## PA14_43190 (Probable oxidoreductase), Pseudomonas aeruginosa

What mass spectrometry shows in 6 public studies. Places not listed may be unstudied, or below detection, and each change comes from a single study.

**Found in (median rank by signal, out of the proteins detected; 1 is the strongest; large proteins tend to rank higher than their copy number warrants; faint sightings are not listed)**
- pellicle biofilm	#900 of 1800 (1 study)
- cultured cells	#1300 of 2600 (6 studies, 1000 to 1500)

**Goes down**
- Pseudomonas aeruginosa UCBPP-PA14 cells in MOPS minimal medium | nutrient-replete growth vs 48 h nitrogen starvation | 3.7× (n=4)